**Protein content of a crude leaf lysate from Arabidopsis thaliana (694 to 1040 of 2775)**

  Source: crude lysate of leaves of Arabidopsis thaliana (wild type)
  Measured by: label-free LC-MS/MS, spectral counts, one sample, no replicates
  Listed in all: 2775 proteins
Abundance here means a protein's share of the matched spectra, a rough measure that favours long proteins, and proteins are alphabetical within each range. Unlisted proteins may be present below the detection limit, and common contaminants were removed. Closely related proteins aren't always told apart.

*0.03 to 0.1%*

| Gene | Description |
| --- | --- |
| ABCG36 | ABC transporter G family member 36 |
| ACBP6 | Acyl-CoA-binding domain-containing protein 6 |
| ACO4 | 1-aminocyclopropane-1-carboxylate oxidase 4 |
| ACR12 | ACT domain-containing protein ACR12 |
| ADF3 | Actin-depolymerizing factor 3 |
| ALDH7B4 | Aldehyde dehydrogenase family 7 member B4 |
| APP2 | Aminopeptidase P2 |
| At1g01080 | RNA-binding (RRM/RBD/RNP motifs) family protein |
| At1g23130 | At1g23130/T26J12_10 |
| AT1G45201.3 | ARABIDOPSIS THALIANA TRIACYLGLYCEROL LIPASE-LIKE 1, triacylglycerol lipase-like 1 |
| At1g50380 | Prolyl endopeptidase |
| At1g60710 | Probable aldo-keto reductase 4 |
| At1g66430 | Probable fructokinase-6, chloroplastic |
| AT1G74910.2 | KONJAC 1 |
| At1g75280 | Isoflavone reductase homolog P3 |
| At2g10940 | At2g10940/F15K19.1 |
| At2g20360 | NADH dehydrogenase [ubiquinone] 1 alpha subcomplex subunit 9, mitochondrial |
| At2g21530 | At2g21530 |
| At2g44920 | Thylakoid lumenal 15 kDa protein 1, chloroplastic |
| At2g45990 | Ribosomal RNA small subunit methyltransferase G |
| At3g08740 | Elongation factor P (EF-P) family protein |
| At3g13860 | Chaperonin CPN60-like 2, mitochondrial |
| AT3G23700.1 | S1 RNA-binding ribosomal protein 1 |
| At3g44620 | acid phosphatase |
| At3g53180 | nodulin/glutamine synthase-like protein |
| AT3G53990.1 | Universal stress protein |
| At3g62120 | Proline--tRNA ligase, cytoplasmic |
| At3g62530 | Uncharacterized protein At3g62530 |
| At4g29120 | Probable 3-hydroxyisobutyrate dehydrogenase-like 1, mitochondrial |
| At5g06060 | Tropinone reductase homolog At5g06060 |
| At5g06290 | 2-Cys peroxiredoxin BAS1-like, chloroplastic |
| At5g24165 | (thale cress) hypothetical protein |
| At5g45170 | Haloacid dehalogenase-like hydrolase (HAD) superfamily protein |
| At5g64460 | Phosphoglycerate mutase-like protein 1 |
| ATHX | Thioredoxin X, chloroplastic |
| ATPC | ATP synthase subunit gamma, mitochondrial |
| BCAT4 | Methionine aminotransferase BCAT4 |
| CARA | Carbamoyl phosphate synthase small chain, chloroplastic |
| CBSX3 | CBS domain-containing protein CBSX3, mitochondrial |
| CCT5 | T-complex protein 1 subunit epsilon |
| CHC1 | Clathrin heavy chain 1 |
| CLH1 | Chlorophyllase-1 |
| CLPP3 | ATP-dependent Clp protease proteolytic subunit 3, chloroplastic |
| CLPT1 | ATP-dependent Clp protease ATP-binding subunit CLPT1, chloroplastic |
| CML14 | Probable calcium-binding protein CML14 |
| CSD2 | Superoxide dismutase [Cu-Zn] 2, chloroplastic |
| CXE7 | Probable carboxylesterase 7 |
| CYN | Cyanate hydratase |
| CYS1 | Cysteine proteinase inhibitor 1 |
| CYT1 | Mannose-1-phosphate guanylyltransferase 1 |
| DAPF | Diaminopimelate epimerase, chloroplastic |
| DPE1 | 4-alpha-glucanotransferase DPE1, chloroplastic/amyloplastic |
| EMB1467 | NADH dehydrogenase [ubiquinone] iron-sulfur protein 1, mitochondrial |
| ERD10 | Dehydrin ERD10 |
| FKBP13 | Peptidyl-prolyl cis-trans isomerase FKBP13, chloroplastic |
| FKFBP | 6-phosphofructo-2-kinase/fructose-2,6-bisphosphatase |
| GDPDL3 | Glycerophosphodiester phosphodiesterase GDPDL3 |
| GLYR2 | Glyoxylate/succinic semialdehyde reductase 2, chloroplastic |
| GRF6 | 14-3-3-like protein G-BOX factor 14 lambda |
| HACL | 2-hydroxyacyl-CoA lyase |
| HCF101 | Fe-S cluster assembly factor HCF101, chloroplastic |
| IMPA2 | Importin subunit alpha-2 |
| JAL35 | Jacalin-related lectin 35 |
| LHCA2 | Photosystem I chlorophyll a/b-binding protein 2, chloroplastic |
| LHCA4 | Chlorophyll a-b binding protein 4, chloroplastic |
| LHCB4.1 | Chlorophyll a-b binding protein CP29.1, chloroplastic |
| LIR1 | Light-regulated protein 1, chloroplastic |
| LPA3 | Protein LPA3 |
| LTP1 | Non-specific lipid-transfer protein 1 |
| MLP43 | MLP-like protein 43 |
| MSR4 | Peptide methionine sulfoxide reductase A4, chloroplastic |
| ndhH | NAD(P)H-quinone oxidoreductase subunit H, chloroplastic |
| NRS/ER | Bifunctional dTDP-4-dehydrorhamnose 3,5-epimerase/dTDP-4-dehydrorhamnose reductase |
| NSP1 | Thiohydroximate-O-sulfate sulfur/sulfate-lyase (nitrile-forming) NSP1 |
| OPR1 | 12-oxophytodienoate reductase 1 |
| PAB | Protein IN CHLOROPLAST ATPASE BIOGENESIS, chloroplastic |
| PAB1 | Proteasome subunit alpha type-2-A |
| PAB8 | Polyadenylate-binding protein 8 |
| PAC1 | Proteasome subunit alpha type-4-A |
| PAD2 | Proteasome subunit alpha type-7-B |
| PAP3 | Probable plastid-lipid-associated protein 3, chloroplastic |
| PAP6 | Plastid-lipid-associated protein 6, chloroplastic |
| PAT1 | Anthranilate phosphoribosyltransferase, chloroplastic |
| PBE1 | Proteasome subunit beta type-5-A |
| PBF1 | Proteasome subunit beta type-1 |
| PCS1 | Glutathione gamma-glutamylcysteinyltransferase 1 |
| PDC2 | Pyruvate decarboxylase 2 |
| PDIL1-4 | Protein disulfide isomerase-like 1-4 |
| PER12 | Peroxidase 12 |
| petC | Cytochrome b6-f complex iron-sulfur subunit, chloroplastic |
| PFP-BETA2 | Pyrophosphate--fructose 6-phosphate 1-phosphotransferase subunit beta 2 |
| PGDH1 | D-3-phosphoglycerate dehydrogenase 1, chloroplastic |
| PGL3 | 6-phosphogluconolactonase 3, chloroplastic |
| PKP2 | Plastidial pyruvate kinase 2 |
| PNSL5 | Photosynthetic NDH subunit of lumenal location 5, chloroplastic |
| PP2AA2 | Serine/threonine-protein phosphatase 2A 65 kDa regulatory subunit A beta isoform |
| PPD3 | PsbP domain-containing protein 3, chloroplastic |
| PPD4 | PsbP domain-containing protein 4, chloroplastic |
| PPD6 | PsbP domain-containing protein 6, chloroplastic |
| PSAL | Photosystem I reaction center subunit XI, chloroplastic |
| psbA | Photosystem II protein D1 |
| PYRD | Riboflavin biosynthesis protein PYRD, chloroplastic |
| PYRE-F | Uridine 5'-monophosphate synthase |
| RACK1C | Small ribosomal subunit protein RACK1x |
| RAF1.1 | Rubisco accumulation factor 1.1, chloroplastic |
| RAF1.2 | Rubisco accumulation factor 1.2, chloroplastic |
| RH3 | DEAD-box ATP-dependent RNA helicase 3, chloroplastic |
| RPL10C | Large ribosomal subunit protein uL16x |
| RPL13 | Large ribosomal subunit protein uL13c |
| RPL15A | Large ribosomal subunit protein eL15z |
| rpl16 | Large ribosomal subunit protein uL16c |
| RPL19A | Large ribosomal subunit protein eL19x |
| RPL23AA | Large ribosomal subunit protein uL23z |
| RPL31 | Large ribosomal subunit protein bL31c |
| RPN2A | 26S proteasome non-ATPase regulatory subunit 1 homolog A |
| RPS12C | Small ribosomal subunit protein eS12y |
| RPS16-1 | Small ribosomal subunit protein bS16cy |
| RPS17A | Small ribosomal subunit protein eS17z |
| rps18 | Small ribosomal subunit protein bS18c |
| RPS18A | Small ribosomal subunit protein uS13z/uS13y/uS13x |
| RPS20 | Small ribosomal subunit protein bS20c |
| RPT2B | 26S proteasome regulatory subunit 4 homolog B |
| RPT3 | 26S proteasome regulatory subunit 6B homolog |
| RPT4A | 26S proteasome regulatory subunit 10B homolog A |
| RPT6A | 26S proteasome regulatory subunit 8 homolog A |
| SEC31B | Protein transport protein SEC31 homolog B |
| SECA1 | Protein translocase subunit SECA1, chloroplastic |
| SKU5 | Monocopper oxidase-like protein SKU5 |
| SPP | Stromal processing peptidase, chloroplastic |
| SUMO1 | Small ubiquitin-related modifier 1 |
| TIC40 | Protein TIC 40, chloroplastic |
| TIC62 | Protein TIC 62, chloroplastic |
| TUBB6 | Tubulin beta-6 chain |
| UGT72B1 | UDP-glycosyltransferase 72B1 |
| VDAC2 | Mitochondrial outer membrane protein porin 2 |
| VHA-D | V-type proton ATPase subunit D |
| VHA-H | V-type proton ATPase subunit H |
| XYLA | Xylose isomerase |

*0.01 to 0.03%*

| Symbol | Name |
| --- | --- |
| accD | Acetyl-coenzyme A carboxylase carboxyl transferase subunit beta, chloroplastic |
| ACP4 | Acyl carrier protein 4, chloroplastic |
| ADF2 | Actin-depolymerizing factor 2 |
| AIG2LB | AIG2-like protein B |
| AKR2B | Ankyrin repeat domain-containing protein 2B |
| ALDH10A9 | Aminoaldehyde dehydrogenase ALDH10A9, peroxisomal |
| APP1 | Aminopeptidase P1 |
| APXT | L-ascorbate peroxidase T, chloroplastic |
| ARA1 | L-arabinokinase |
| ASP3 | Aspartate aminotransferase 3, chloroplastic |
| At1g01800 | NAD(P)-binding Rossmann-fold superfamily protein |
| At1g18270 | Ketose-bisphosphate aldolase class-II family protein |
| AT1G36390.2 | Chloroplast GrpE 2 |
| At1g52360 | Coatomer subunit beta'-2 |
| AT1G56050.1 |  |
| At1g78850 | EP1-like glycoprotein 3 |
| At2g31390 | Probable fructokinase-1 |
| At2g44050 | 6,7-dimethyl-8-ribityllumazine synthase, chloroplastic |
| At3g01520 | Universal stress protein A-like protein |
| At3g07470 | DUF538 family protein |
| AT3G07720.1 |  |
| At3g12260 | NADH dehydrogenase [ubiquinone] 1 alpha subcomplex subunit 6 |
| At3g17020 | AT3g17020/K14A17_14 |
| At3g20790 | NAD(P)-binding Rossmann-fold superfamily protein |
| At3g20820 | Leucine-rich repeat-containing N-terminal plant-type domain-containing protein |
| AT3G28290.1 |  |
| At3g29185 | BIOGENESIS FACTOR REQUIRED FOR ATP SYNTHASE 1 |
| AT3G48720.1 | DEFICIENT IN CUTIN FERULATE |
| AT3G53750.1 | actin 3 |
| At3g54440 | beta-galactosidase |
| At3g57050 | Cystathionine beta-lyase, chloroplastic |
| At3g61260 | Uncharacterized protein At3g61260 |
| At4g02530 | Thylakoid lumenal 16.5 kDa protein, chloroplastic |
| At4g02580 | NADH dehydrogenase [ubiquinone] flavoprotein 2, mitochondrial |
| At4g13780 | Methionine--tRNA ligase, cytoplasmic |
| AT4G17100.1 |  |
| At4g17830 | Acetylornithine deacetylase |
| At4g19880 | Uncharacterized protein At4g19880 |
| At4g21580 | Enoyl reductase (ER) domain-containing protein |
| At4g30310 | FGGY carbohydrate kinase domain-containing protein |
| At4g32260 | PIGMENT DEFECTIVE 334 |
| At4g33500 | Probable protein phosphatase 2C 62 |
| At5g05010 | Coatomer subunit delta |
| At5g16400 | Thioredoxin F2, chloroplastic |
| At5g17000 | 2-alkenal reductase [NAD(P)(+)] |
| At5g17530 | phosphoglucomutase (alpha-D-glucose-1,6-bisphosphate-dependent) |
| At5g19140 | (thale cress) hypothetical protein |
| At5g19370 | Rhodanese-like/PpiC domain-containing protein 12, chloroplastic |
| At5g22580 | Stress-response A/B barrel domain-containing protein At5g22580 |
| At5g24490 | 30S ribosomal protein |
| AT5G41970.1 |  |
| At5g47190 | Large ribosomal subunit protein bL19cy |
| At5g48960 | HAD-superfamily hydrolase, subfamily IG, 5'-nucleotidase |
| At5g58490 | NAD-dependent epimerase/dehydratase domain-containing protein |
| AT5G60160.1 | M18 aspartyl aminopeptidase2 |
| AT5G62700.1 | tubulin beta chain 3 |
| BAM5 | Beta-amylase 5 |
| BG2 | Glucan endo-1,3-beta-glucosidase, acidic isoform |
| BGAL8 | Beta-galactosidase 8 |
| BIG5 | Brefeldin A-inhibited guanine nucleotide-exchange protein 5 |
| BOLA4 | Protein BOLA4, chloroplastic/mitochondrial |
| BOU | Mitochondrial carnitine/acylcarnitine carrier-like protein |
| BPA1 | Binding partner of ACD11 1 |
| BXL6 | Probable beta-D-xylosidase 6 |
| CATHB3 | Cathepsin B-like protease 3 |
| CBR2 | NADH-cytochrome b5 reductase-like protein |
| CBSX2 | CBS domain-containing protein CBSX2, chloroplastic |
| CCaP1 | Cytosolic calcium-binding protein 1 |
| CGS1 | Cystathionine gamma-synthase 1, chloroplastic |
| clpP1 | Chloroplastic ATP-dependent Clp protease proteolytic subunit 1 |
| CLPP6 | ATP-dependent Clp protease proteolytic subunit 6, chloroplastic |
| CLPR4 | ATP-dependent Clp protease proteolytic subunit-related protein 4, chloroplastic |
| CLPT2 | ATP-dependent Clp protease ATP-binding subunit CLPT2, chloroplastic |
| CP33 | RNA-binding protein CP33, chloroplastic |
| CRR6 | Protein CHLORORESPIRATORY REDUCTION 6, chloroplastic |
| CSP3 | Cold shock domain-containing protein 3 |
| CYP28 | Peptidyl-prolyl cis-trans isomerase CYP28, chloroplastic |
| DJ1F | DJ-1 protein homolog F |
| DRP2B | Dynamin-2B |
| EBM | Mannosylglycoprotein endo-beta-mannosidase |
| EIF(ISO)4G1 | Eukaryotic translation initiation factor isoform 4G-1 |
| EMB2369 | Leucine--tRNA ligase, chloroplastic/mitochondrial |
| EMB2768 | Tyrosine--tRNA ligase, chloroplastic/mitochondrial |
| ERD14 | Dehydrin ERD14 |
| ERD7 | Protein EARLY-RESPONSIVE TO DEHYDRATION 7, chloroplastic |
| FAB2 | Stearoyl-[acyl-carrier-protein] 9-desaturase 7, chloroplastic |
| FAP1 | Fatty-acid-binding protein 1 |
| FER1 | Ferritin-1, chloroplastic |
| FKBP16-3 | Peptidyl-prolyl cis-trans isomerase FKBP16-3, chloroplastic |
| FKBP16-4 | Peptidyl-prolyl cis-trans isomerase FKBP16-4, chloroplastic |
| FKBP19 | Peptidyl-prolyl cis-trans isomerase FKBP19, chloroplastic |
| FLA1 | Fasciclin-like arabinogalactan protein 1 |
| FMOGS-OX3 | Flavin-containing monooxygenase FMO GS-OX3 |
| FOLD4 | Bifunctional protein FolD 4, chloroplastic |
| FTRA2 | Ferredoxin-thioredoxin reductase subunit A2, chloroplastic |
| FUM1 | Fumarate hydratase 1, mitochondrial |
| G6PD5 | Glucose-6-phosphate 1-dehydrogenase 5, cytoplasmic |
| G6PD6 | Glucose-6-phosphate 1-dehydrogenase 6, cytoplasmic |
| GAPC1 | Glyceraldehyde-3-phosphate dehydrogenase GAPC1, cytosolic |
| GLN1-1 | Glutamine synthetase cytosolic isozyme 1-1 |
| GLPK | Glycerol kinase |
| GLY3 | Persulfide dioxygenase ETHE1 homolog, mitochondrial |
| GPX2 | Probable glutathione peroxidase 2 |
| GRF4 | 14-3-3-like protein GF14 phi |
| GRXS12 | Monothiol glutaredoxin-S12, chloroplastic |
| GRXS16 | Bifunctional monothiol glutaredoxin-S16, chloroplastic |
| HEXO1 | Beta-hexosaminidase 1 |
| HOP2 | Hsp70-Hsp90 organizing protein 2 |
| IAR4 | Pyruvate dehydrogenase E1 component subunit alpha-2, mitochondrial |
| IGPS | Indole-3-glycerol phosphate synthase, chloroplastic |
| IPMS1 | 2-isopropylmalate synthase 1, chloroplastic |
| IPP2 | Isopentenyl-diphosphate Delta-isomerase II, chloroplastic |
| ISPE | 4-diphosphocytidyl-2-C-methyl-D-erythritol kinase, chloroplastic |
| KAS2 | 3-oxoacyl-[acyl-carrier-protein] synthase II, chloroplastic |
| KDSA1 | 2-dehydro-3-deoxyphosphooctonate aldolase 1 |
| LHCB3 | Chlorophyll a-b binding protein 3, chloroplastic |
| LIP2 | Octanoyltransferase LIP2, mitochondrial |
| MBD10 | Methyl-CpG-binding domain-containing protein 10 |
| MES2 | Methylesterase 2 |
| MLP423 | MLP-like protein 423 |
| MPK6 | Mitogen-activated protein kinase 6 |
| NFS2 | Cysteine desulfurase 1, chloroplastic |
| NTR2 | Thioredoxin reductase 2 |
| NUDT7 | Nudix hydrolase 7 |
| OTC | Ornithine transcarbamylase, chloroplastic |
| OVA5 | Lysine--tRNA ligase, chloroplastic/mitochondrial |
| OVA7 | Serine--tRNA ligase, chloroplastic/mitochondrial |
| PAA1 | Proteasome subunit alpha type-6-A |
| PAB4 | Polyadenylate-binding protein 4 |
| PAP9 | Probable plastid-lipid-associated protein 9, chloroplastic |
| PAT | Bifunctional aspartate aminotransferase and glutamate/aspartate-prephenate aminotransferase |
| PATL2 | Patellin-2 |
| PBC1 | Proteasome subunit beta type-3-A |
| PBD2 | Proteasome subunit beta type-2-B |
| PDIL2-1 | Protein disulfide-isomerase like 2-1 |
| PDX13 | Pyridoxal 5'-phosphate synthase subunit PDX1.3 |
| PER34 | Peroxidase 34 |
| PETE | Plastocyanin minor isoform, chloroplastic |
| PGD1 | 6-phosphogluconate dehydrogenase, decarboxylating 1, chloroplastic |
| PIP | Proline iminopeptidase |
| PIP1-3 | Aquaporin PIP1-3 |
| PK | Pyridoxal kinase |
| PKP3 | Plastidial pyruvate kinase 3, chloroplastic |
| PMDH1 | Malate dehydrogenase 1, peroxisomal |
| PORB | Protochlorophyllide reductase B, chloroplastic |
| PP2A3 | Serine/threonine-protein phosphatase PP2A-3 catalytic subunit |
| PPA1 | Soluble inorganic pyrophosphatase 1 |
| PPD1 | PsbP domain-containing protein 1, chloroplastic |
| PPOX1 | Pyridoxine/pyridoxamine 5'-phosphate oxidase 1, chloroplastic |
| PRS4 | Ribose-phosphate pyrophosphokinase 4 |
| PSAE1 | Photosystem I reaction center subunit IV A, chloroplastic |
| PSBT | Photosystem II 5 kDa protein, chloroplastic |
| PURA1 | Transcription factor Pur-alpha 1 |
| PXM16 | Insulin-degrading enzyme-like 1, peroxisomal |
| PYD1 | Dihydropyrimidine dehydrogenase (NADP(+)), chloroplastic |
| RABD2B | Ras-related protein RABD2b |
| RGGC | RGG repeats nuclear RNA binding protein C |
| RH38 | DEAD-box ATP-dependent RNA helicase 38 |
| RP1 | Pyruvate, phosphate dikinase regulatory protein 1, chloroplastic |
| RPL18 | Large ribosomal subunit protein uL18c |
| rpl20 | Large ribosomal subunit protein bL20c |
| RPL21 | Large ribosomal subunit protein bL21c |
| RPL21A | Large ribosomal subunit protein eL21z/eL21y |
| rpl22 | Large ribosomal subunit protein uL22c |
| RPL22C | Large ribosomal subunit protein eL22y |
| RPL23A | Large ribosomal subunit protein uL14x/uL14z/uL14y |
| RPL27 | Large ribosomal subunit protein bL27c |
| RPL27C | Large ribosomal subunit protein eL27x |
| RPL29 | Large ribosomal subunit protein uL29c |
| RPL30B | Large ribosomal subunit protein eL30y |
| rpl33 | Large ribosomal subunit protein bL33c |
| RPL38A | Large ribosomal subunit protein eL38z/eL38y |
| RPL7C | Large ribosomal subunit protein uL30x |
| RPN10 | 26S proteasome non-ATPase regulatory subunit 4 homolog |
| RPN11 | 26S proteasome non-ATPase regulatory subunit 14 homolog |
| RPN8A | 26S proteasome non-ATPase regulatory subunit 7 homolog A |
| RPN9B | 26S proteasome non-ATPase regulatory subunit 13 homolog B |
| RPS12A | Small ribosomal subunit protein eS12z |
| rps15 | Small ribosomal subunit protein uS15c |
| RPS17 | Small ribosomal subunit protein uS17c |
| RPS20B | Small ribosomal subunit protein uS10y |
| RPS25E | Small ribosomal subunit protein eS25w |
| RPS27B | Small ribosomal subunit protein eS27y |
| rps7-A | Small ribosomal subunit protein uS7cz/uS7cy |
| RPS7C | Small ribosomal subunit protein eS7x |
| rps8 | Small ribosomal subunit protein uS8c |
| RPS9 | Small ribosomal subunit protein uS9c |
| SAM2 | S-adenosylmethionine synthase 2 |
| SBP1 | Selenium-binding protein 1 |
| SOQ1 | Protein SUPPRESSOR OF QUENCHING 1, chloroplastic |
| SPDSYN2 | Spermidine synthase 2 |
| SUFE1 | SufE-like protein 1, chloroplastic/mitochondrial |
| SYNC1 | Asparagine--tRNA ligase, cytoplasmic 1 |
| SYNO | Asparagine--tRNA ligase, chloroplastic/mitochondrial |
| TAT | Tyrosine aminotransferase |
| TPL | Protein TOPLESS |
| TSA1 | TSK-associating protein 1 |
| UBC36 | Ubiquitin-conjugating enzyme E2 36 |
| UEV1D | Ubiquitin-conjugating enzyme E2 variant 1D |
| UGD3 | UDP-glucose 6-dehydrogenase 3 |
| UGP1 | UTP--glucose-1-phosphate uridylyltransferase 1 |
| UMK3 | UMP-CMP kinase 3 |
| UP3 | Stress-response A/B barrel domain-containing protein UP3 |
| UVR8 | Ultraviolet-B receptor UVR8 |
| VHA-a3 | V-type proton ATPase subunit a3 |
| VIPP1 | Membrane-associated protein VIPP1, chloroplastic |
| XK2 | Xylulose kinase 2 |
| XYL1 | Alpha-xylosidase 1 |
| ZDS1 | Zeta-carotene desaturase, chloroplastic/chromoplastic |